**Mus musculus Irf3 Interferon regulatory factor 3 [P70671]**

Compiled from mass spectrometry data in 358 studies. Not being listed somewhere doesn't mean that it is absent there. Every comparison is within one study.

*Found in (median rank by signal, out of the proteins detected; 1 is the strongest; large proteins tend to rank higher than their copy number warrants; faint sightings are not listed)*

* Paneth cells (Mus musculus with Salmonella enterica) [no. 540 of 4600 (1 study)]
* Paneth cells [no. 570 of 4600 (1 study)]
* pancreas [no. 1600 of 7400 (2 studies, 1500 to 1600)]
* reticulocytes [no. 840 of 1900 (1 study)]
* activated T cells [no. 920 of 2300 (1 study)]
* B cells [no. 1700 of 6000 (3 studies, 1300 to 2500)]
* activated B cells [no. 2000 of 7800 (2 studies, 1700 to 2200)]
* mini-oocytes [no. 1800 of 6000 (1 study)]
* colon [no. 2000 of 7500 (5 studies, 1400 to 2700)]
* B16 cells [no. 1800 of 5600 (1 study)]
* bone marrow inflammatory monocytes [no. 2000 of 6700 (1 study)]
* thymus [no. 2200 of 7900 (2 studies, 2200 to 2300)]
* spleen T cells [no. 1500 of 3300 (1 study)]
* marginal zone B cells [no. 1800 of 4900 (1 study)]
* splenic marginal zone B cells [no. 1800 of 4900 (1 study)]
* AML cells [no. 1900 of 5600 (1 study)]
* blood progenitor cells [no. 2400 of 8300 (1 study)]
* spleen [no. 2200 of 7000 (10 studies, middle half 1900 to 2500)]
* spinal cord macrophages [no. 2400 of 8400 (1 study)]
* glomeruli [no. 2600 of 9700 (1 study)]
* preCFU-E bone marrow progenitors [no. 1800 of 4400 (1 study)]
* late 2-cell embryo [no. 2000 of 5200 (2 studies, 1900 to 2000)]
* pancreatic epithelial cells [no. 2000 of 5400 (1 study)]
* liver [no. 2000 of 5300 (65 studies, middle half 1600 to 2400)]
* lymph node T cells [no. 2300 of 7000 (1 study)]
* immortalized bone marrow-derived macrophages [no. 2000 of 5100 (3 studies, 1800 to 3100)]
* renal proximal tubule cells [no. 1300 of 2000 (1 study)]
* leukemia stem cells [no. 2200 of 6100 (2 studies, 1800 to 2600)]
* CD4+ T cells [no. 2300 of 6600 (8 studies, middle half 1400 to 3000)]
* epididymal white adipose tissue [no. 2200 of 6200 (3 studies, 1300 to 2900)]
* MII oocytes [no. 2100 of 5200 (2 studies, 1900 to 2300)]
* mast cells [no. 2400 of 6600 (1 study)]
* T cells [no. 2300 of 6100 (3 studies, 970 to 2500)]
* kidney glomerulus [no. 2800 of 8800 (1 study)]
* colon epithelial cells [no. 2500 of 6800 (3 studies, 2300 to 2900)]
* N9 microglia [no. 2400 of 6300 (1 study)]
* LLC cells [no. 2200 of 5500 (1 study)]
* osteoclasts [no. 1800 of 3400 (1 study)]
* cortical astrocytes [no. 2400 of 6500 (1 study)]
* heart left ventricle [no. 2200 of 5000 (1 study)]
* spleen B cells [no. 2400 of 5900 (2 studies)]
* spinal cord neural stem cells [no. 2300 of 5400 (1 study)]
* CD8+ T cells [no. 2600 of 6700 (11 studies, middle half 2400 to 3000)]
* granulosa cells [no. 1800 of 3200 (1 study)]
* muscle stem cells [no. 2400 of 5900 (2 studies)]
* skeletal muscle [no. 2700 of 7500 (2 studies, 2200 to 3300)]
* preMegE bone marrow progenitors [no. 2100 of 4200 (1 study)]
* jejunum [no. 2400 of 5400 (3 studies, 2100 to 3800)]
* cytotoxic T cells [no. 2600 of 6600 (5 studies, 2300 to 2800)]
* cancer-associated fibroblasts [no. 2400 of 5500 (1 study)]
* AML12 cells [no. 2100 of 4100 (3 studies, 2000 to 2200)]
* podocytes [no. 2800 of 7400 (1 study)]
* hematopoietic progenitor cells [no. 2600 of 6600 (1 study)]
* intestine [no. 2800 of 7600 (3 studies, 2400 to 2900)]
* spinal cord stem cell cultures [no. 2900 of 7700 (1 study)]
* primary hepatocytes [no. 2300 of 4900 (2 studies, 2000 to 2600)]
* γδT17 cells [no. 2600 of 6100 (1 study)]
* bone marrow pro/pre-B cells [no. 2100 of 4200 (1 study)]
* natural killer cells [no. 2300 of 4600 (2 studies, 2000 to 2500)]
* lens [no. 1900 of 3200 (1 study)]
* bone marrow [no. 2900 of 7600 (2 studies, 2800 to 3000)]
* microglia [no. 2700 of 6300 (7 studies, 2000 to 3900)]
* gastric epithelial cells [no. 2200 of 4400 (1 study)]
* Th17 cells [no. 2300 of 4600 (2 studies, 2100 to 2500)]
* lineage-negative bone marrow cells [no. 2200 of 4000 (1 study)]
* late 1-cell embryo [no. 2500 of 5200 (2 studies, 1900 to 3000)]
* bEnd.3 cells [no. 2500 of 5300 (2 studies, 2200 to 2800)]
* brain endothelial cells [no. 2900 of 7200 (1 study)]
* diaphragm [no. 2700 of 6100 (1 study)]
* ileum [no. 2700 of 6100 (1 study)]
* distal colon [no. 2700 of 6000 (1 study)]
* GT1-7 cells [no. 2100 of 3700 (1 study)]
* Ba/F3 cells [no. 2600 of 5300 (2 studies, 2100 to 3000)]
* femur [no. 2800 of 6200 (1 study)]
* embryo head [no. 3000 of 7400 (1 study)]
* liver endothelial cells [no. 2300 of 4100 (1 study)]
* IMG microglial cells [no. 3100 of 7700 (2 studies, 3000 to 3200)]
* proximal colon [no. 2700 of 5900 (1 study)]
* skin fibroblasts [no. 2600 of 5400 (1 study)]
* pancreatic cancer cells [no. 3000 of 7100 (1 study)]
* kidney tubules [no. 2800 of 6100 (2 studies)]
* peripheral nerve [no. 1900 of 2900 (1 study)]
* embryonic cerebral cortex [no. 2800 of 6200 (2 studies, 2500 to 3200)]
* liver sinusoidal endothelial cells [no. 2900 of 6500 (1 study)]
* activated CD4+ T cells [no. 2500 of 4800 (1 study)]
* ovary [no. 3000 of 6900 (2 studies, 2700 to 3300)]
* forearm bone [no. 2900 of 6400 (1 study)]
* cultured microglia [no. 3100 of 7000 (1 study)]
* lung [no. 3000 of 6500 (12 studies, middle half 2400 to 3300)]
* naive CD4+ T cells [no. 2500 of 4500 (1 study)]
* cardiac outflow tract [no. 2900 of 6200 (1 study)]
* bone marrow monocytes [no. 2400 of 4100 (1 study)]
* small cell lung cancer cells [no. 2800 of 5700 (1 study)]
* subcutaneous adipose tissue [no. 2900 of 6200 (2 studies, 2400 to 3400)]
* visceral adipose tissue [no. 3000 of 6300 (2 studies, 2700 to 3200)]
* subcutaneous white adipose tissue [no. 2900 of 6100 (3 studies, 2700 to 3200)]
* B16-F10 cells [no. 3200 of 7400 (1 study)]
* gonadal adipose tissue [no. 3000 of 6400 (1 study)]
* neocortex [no. 2700 of 5100 (1 study)]
* Th2 cells [no. 3200 of 7200 (2 studies, 2200 to 4300)]
* activated splenocytes [no. 2700 of 5000 (1 study)]
* pelvis [no. 3000 of 6100 (1 study)]
* muscle [no. 2300 of 3500 (1 study)]
* BMA3.1A7 cells [no. 2900 of 5500 (1 study)]
* peritoneal exudate cells [no. 2700 of 4700 (1 study)]
* Hoxb8-derived macrophages [no. 2800 of 5100 (2 studies, 2600 to 3000)]
* colon (Mus musculus with Citrobacter rodentium) [no. 2700 of 4700 (1 study)]
* RAW264.7 cells [no. 2800 of 5300 (3 studies, 2700 to 3200)]
* gonadal white adipocytes [no. 3400 of 7600 (1 study)]
* muscle-tendon junction [no. 2300 of 3400 (1 study)]
* hepatocytes [no. 2800 of 5300 (4 studies, 2100 to 4000)]
* E0771 cells [no. 3100 of 6000 (1 study)]
* bone marrow-derived macrophages [no. 3100 of 6300 (6 studies, 2500 to 4000)]
* macrophages [no. 2900 of 5500 (2 studies, 2600 to 3200)]
* C2C12 cells [no. 3100 of 6100 (2 studies, 3000 to 3200)]
* peritoneal macrophages [no. 3300 of 6800 (1 study)]
* pancreatic cancer organoids [no. 2900 of 5100 (1 study)]
* midbrain [no. 2800 of 5100 (1 study)]
* thoracic aorta [no. 3600 of 7900 (1 study)]
* kidney [no. 3300 of 6600 (13 studies, middle half 2700 to 3600)]
* forebrain [no. 3500 of 7600 (1 study)]
* intestinal organoids [no. 2900 of 5300 (2 studies, 2700 to 3200)]
* peritoneal mast cells [no. 2800 of 4700 (1 study)]
* lung neutrophils [no. 2600 of 4000 (2 studies, 2500 to 2600)]
* splenic red pulp macrophages [no. 3300 of 6400 (1 study)]
* astrocytes [no. 3400 of 6800 (2 studies, 2400 to 4300)]
* MH22a cells [no. 3300 of 6300 (1 study)]
* large intestine [no. 3500 of 7300 (1 study)]
* embryonic fibroblasts [no. 3400 of 6600 (16 studies, middle half 3000 to 3800)]
* Hoxb8 progenitor cells [no. 2900 of 4800 (1 study)]
* brown adipose tissue [no. 3200 of 5600 (6 studies, 2600 to 3600)]
* calvarial osteoblasts [no. 2900 of 4800 (1 study)]
* preosteoclasts [no. 3100 of 5600 (1 study)]
* Hoxb8-derived neutrophils [no. 2600 of 3900 (1 study)]
* NSC-34 cells [no. 3400 of 6300 (1 study)]
* heart [no. 3300 of 5900 (6 studies, 2400 to 4100)]
* NIH-3T3 cells [no. 3100 of 5300 (4 studies, 1700 to 4100)]
* sciatic nerve [no. 3300 of 5800 (4 studies, 550 to 3900)]
* mIMCD-3 cells [no. 3100 of 5100 (2 studies, 2500 to 3600)]
* striatum [no. 3100 of 5100 (1 study)]
* left atrium [no. 3200 of 5500 (1 study)]
* pericytes [no. 3100 of 5000 (1 study)]
* thalamus [no. 4100 of 8800 (1 study)]
* soleus muscle [no. 3100 of 5000 (2 studies, 2800 to 3300)]
* stomach [no. 3800 of 7700 (3 studies)]
* glomerulus [no. 3100 of 5000 (2 studies, 2800 to 3500)]
* quadriceps muscle [no. 2800 of 4000 (1 study)]
* naive CD8+ T cells [no. 3000 of 4700 (2 studies, 2600 to 3400)]
* hippocampus [no. 3700 of 7300 (7 studies, 3100 to 4900)]
* small intestine [no. 3400 of 6000 (2 studies, 3000 to 3900)]
* Hepa 1-6 cells [no. 3500 of 6100 (2 studies, 2000 to 4900)]
* cortex [no. 3700 of 6700 (1 study)]
* LM3 cells [no. 3400 of 5800 (1 study)]
* tenocytes [no. 3600 of 6200 (1 study)]
* anterior presomitic mesoderm [no. 3900 of 7500 (1 study)]
* cerebellum [no. 3600 of 6500 (4 studies, 2700 to 4500)]
* spermatogonia [no. 3900 of 7300 (1 study)]
* right atrium [no. 3400 of 5500 (1 study)]
* embryonic stem cells [no. 3400 of 5600 (11 studies, middle half 3000 to 4000)]
* left ventricle [no. 3200 of 4900 (1 study)]
* cerebral cortex [no. 3900 of 7000 (3 studies, 3000 to 4200)]
* adipose tissue [no. 3800 of 6500 (1 study)]
* primary neurons [no. 4500 of 9200 (1 study)]
* blood myeloid cells [no. 3600 of 6000 (1 study)]
* CGR8 cells [no. 3600 of 6000 (1 study)]
* intestinal epithelial cells [no. 4000 of 7300 (1 study)]
* lung adenocarcinoma cells [no. 3500 of 5500 (1 study)]
* somites [no. 4100 of 7500 (1 study)]
* BV-2 cells [no. 3700 of 6200 (3 studies, 2700 to 3800)]
* posterior presomitic mesoderm [no. 4100 of 7400 (1 study)]
* retina [no. 4100 of 7300 (3 studies, 3900 to 4800)]
* blastocyst [no. 3400 of 5200 (2 studies, 2900 to 4000)]
* aorta [no. 3300 of 4800 (1 study)]
* testis [no. 4400 of 8400 (3 studies, 3100 to 5500)]
* pancreatic islets [no. 4100 of 7200 (4 studies, 3100 to 5600)]
* MutuDC cells [no. 3900 of 6400 (1 study)]
* hypothalamus [no. 4000 of 6700 (4 studies, 3600 to 4500)]
* brain [no. 4400 of 7600 (10 studies, middle half 3400 to 4800)]
* J774A.1 cells [no. 3900 of 5900 (1 study)]
* pluripotent stem cells [no. 4300 of 7000 (1 study)]
* dorsal root ganglion [no. 4800 of 8800 (2 studies, 4600 to 5100)]
* lung fibroblasts [no. 4300 of 7100 (1 study)]
* fibroblasts [no. 4900 of 7900 (1 study)]
* ML-1 cells [no. 4600 of 7000 (1 study)]
* round spermatids [no. 4700 of 7000 (1 study)]
* MIN6 cells [no. 5300 of 8300 (1 study)]
* Neuro-2a cells [no. 5000 of 7200 (2 studies, 4800 to 5200)]

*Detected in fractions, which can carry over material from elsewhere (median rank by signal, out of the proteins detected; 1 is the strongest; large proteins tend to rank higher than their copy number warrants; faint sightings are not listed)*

* bone marrow, cytoplasm [no. 1300 of 7300 (1 study)]
* brain microvessels, microvascular fragments [no. 1500 of 9100 (1 study)]

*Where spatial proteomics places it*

* cytoplasm [liver]

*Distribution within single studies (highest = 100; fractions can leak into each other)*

* MII oocytes 100, late 2-cell embryo 96, 4-cell embryo 79, morula 52, down to late 1-cell embryo 25
* liver 100, kidney 64, brain 38
* liver 100, bone marrow 48, gonadal adipose tissue 48, subcutaneous white adipose tissue 45, down to brain 25

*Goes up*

* Myc knockout vs control [splenic follicular B cells from mice, sorted and activated in culture with anti-IgM and IL-4 for 24 h]: 1.6× (n=3)
* LPS (24 h) vs untreated, wild type [bone marrow-derived macrophages from mice]: 17× (n=3)
* LPS (48 h) vs untreated, wild type [bone marrow-derived macrophages from mice]: 17× (n=3)
* lysolecithin lesion at 14 dpi vs no injection [corpus callosum of mice]: 1.8× (n=5)
* day 3 vs day 0 of reprogramming, wild-type [mouse embryonic fibroblasts and early iPSC colonies during reprogramming with Yamanaka factors]: 1.8× (n=3)
* day 3 vs day 0 of reprogramming, CYLD-deficient [mouse embryonic fibroblasts and early iPSC colonies during reprogramming with Yamanaka factors]: 2.6× (n=3)
* ethanol vs untreated, in wild-type cells [mouse kidney medullary (KM) cells]: 3.6× (n=3)
* ethanol vs untreated, in Bbs4 knockout cells [mouse kidney medullary (KM) cells]: 2× (n=3)
* NPLC0393 vs no NPLC0393, both with CCl4 [liver of male C57BL/6 mice]: 1.3× (n=3)
* 4 weeks vs 1 week of age [liver of C57BL/6J mice]: 1.6× (n=10)
* 4F mini-oocytes (day 21) vs in vivo fully grown oocytes [oocyte-like cells (mini-oocytes) induced in culture from mouse embryonic stem cells vs fully grown oocytes collected from ovaries of mice]: 5.2× (n=3)
* 8F mini-oocytes (day 21) vs in vivo fully grown oocytes [oocyte-like cells (mini-oocytes) induced in culture from mouse embryonic stem cells vs fully grown oocytes collected from ovaries of mice]: 5.2× (n=3)
* postnatal day 5 vs day 2 [oocytes isolated from mouse ovaries]: 2.1× (n=6)

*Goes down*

* 8-cell embryo vs 4-cell embryo [mouse oocytes and preimplantation embryos]: 1.6× (n=3)
* CYLD-deficient vs wild-type, day 3 of reprogramming [mouse embryonic fibroblasts and early iPSC colonies during reprogramming with Yamanaka factors]: 2× (n=3)
* CYLD-deficient vs wild-type, day 4 of reprogramming [mouse embryonic fibroblasts and early iPSC colonies during reprogramming with Yamanaka factors]: 1.8× (n=3)
* CCl4 vs olive oil control [liver of male C57BL/6 mice]: 1.3× (n=3)
* osmotic stress (sucrose 450 mosm/L, 24 h) vs control medium, both mock transfected [mouse embryonic fibroblast (MEF) cells]: 4.7× (n=5)
* valinomycin with oleic acid vs valinomycin alone [mouse NIH-3T3 fibroblasts]: 2.7× (n=3)
* early diplotene vs late pachytene spermatocytes [sorted male germ cells from mouse testis]: 1.8× (n=3)

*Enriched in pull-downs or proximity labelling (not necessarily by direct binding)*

* astrocyte TurboID pull-down vs tdTomato control pull-down, both PBS-injected [streptavidin pull-downs of biotinylated proteins from cortex of adult mice with astrocyte-specific AAV expression]: quantified only in TurboID PBS (n=3)
* astrocyte TurboID pull-down vs tdTomato control pull-down, both LPS-injected [streptavidin pull-downs of biotinylated proteins from cortex of adult mice with astrocyte-specific AAV expression]: quantified only in TurboID LPS (n=3)

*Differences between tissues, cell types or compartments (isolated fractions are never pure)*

* kidney vs brain [Mus musculus]: 1.6× higher (n=2)
* kidney vs liver, ZT10 [Mus musculus nuclear extract]: 2.9× lower (n=3)
* liver vs brain [Mus musculus]: 2.6× higher (n=2)
* lung vs liver, ZT10 [Mus musculus nuclear extract]: 2.5× lower (n=3)
* nucleus vs whole cell input [mouse neural stem cells]: 1.9× lower (n=4)
* nucleus vs cytosol [mouse neural stem cells]: 1.9× lower (n=4)

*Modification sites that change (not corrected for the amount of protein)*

* S123 phosphorylation (P70671): BCNU and auranofin (2 h) vs untreated, both stimulated with insulin [3T3-L1 adipocytes differentiated in culture from fibroblasts]: 1.9× lower (n=4)
* S123 phosphorylation (P70671): quizartinib (24 h) vs untreated [mouse Ba/F3 cells expressing FLT3-ITD with the insertion in the juxtamembrane domain]: 1.7× lower (n=4)
* S123 phosphorylation (P70671): etoposide (0.5 µM, 4 h) vs untreated [mouse embryonic stem cells grown in SILAC medium]: 2.8× lower (n=2)
* S130 phosphorylation (P70671): HBSS starvation (1 h) vs fed DMEM, in ULK1-re-expressing cells [ULK1/ULK2 double knockout mouse embryonic fibroblasts]: 2.6× higher (n=5)
* S131 phosphorylation (P70671): insulin (100 nM, 10 min) vs no insulin, in control cells [mouse 3T3-L1 adipocytes differentiated in culture]: 2.4× lower (n=6)
* S131 phosphorylation (P70671): JAK2 V617F vs wild-type JAK2, both untreated [mouse Ba/F3 pro-B cells expressing JAK2]: 1.7× lower (n=4)
* S131 phosphorylation (P70671): quizartinib (24 h) vs untreated [mouse Ba/F3 cells expressing FLT3-ITD with the insertion in the juxtamembrane domain]: 1.7× higher (n=4)
* S131 phosphorylation (P70671): HBSS starvation (1 h) vs fed DMEM, in ULK1-re-expressing cells [ULK1/ULK2 double knockout mouse embryonic fibroblasts]: 2.7× higher (n=5)
* S131 phosphorylation (P70671): 24 h of epiblast-like cell induction vs untreated [mouse embryonic stem cells (E14TG2a) differentiated towards epiblast-like cells]: 6.8× higher (n=4)
* S131 phosphorylation (P70671): 72 h of epiblast-like cell induction vs untreated [mouse embryonic stem cells (E14TG2a) differentiated towards epiblast-like cells]: 4.8× higher (n=4)
* S135 phosphorylation (P70671): JAK2 V617F vs wild-type JAK2, both untreated [mouse Ba/F3 pro-B cells expressing JAK2]: 1.7× lower (n=4)
* S135 phosphorylation (P70671): 450 mOsm/l medium vs 350 mOsm/l control, both at 37 °C [quiescent primary lung fibroblasts from mice, grown to confluence in culture]: 1.5× higher (n=2)
* S135 phosphorylation (P70671): Fgfr2 lacking exon 18 overexpression vs GFP [mouse NMuMG mammary epithelial cells stably expressing the indicated construct]: 1.5× lower (n=4)
* S135 phosphorylation (P70671): Fgfr2 lacking exon 18 vs full-length Fgfr2 [mouse NMuMG mammary epithelial cells stably expressing the indicated construct]: 1.5× lower (n=4)
* S171 phosphorylation (P70671): BCNU and auranofin (2 h) vs untreated, both stimulated with insulin [3T3-L1 adipocytes differentiated in culture from fibroblasts]: 1.6× higher (n=4)
* S171 phosphorylation (P70671): insulin stimulation vs no insulin, both untreated [3T3-L1 adipocytes differentiated in culture from fibroblasts]: 6× higher (n=4)
* S171 phosphorylation (P70671): insulin (100 nM, 10 min) vs no insulin, in control cells [mouse 3T3-L1 adipocytes differentiated in culture]: 3.6× higher (n=6)
* S171 phosphorylation (P70671): insulin (100 nM, 10 min) vs no insulin, in dexamethasone-treated cells [mouse 3T3-L1 adipocytes differentiated in culture]: 3.2× higher (n=4)
* S171 phosphorylation (P70671): insulin (100 nM, 10 min) vs no insulin, in TNF-treated cells [mouse 3T3-L1 adipocytes differentiated in culture]: 2× higher (n=4)
* S171 phosphorylation (P70671): insulin (100 nM, 10 min) vs no insulin, in MPQ-treated cells [mouse 3T3-L1 adipocytes differentiated in culture]: 3.6× higher (n=4); this study has 4 more such comparisons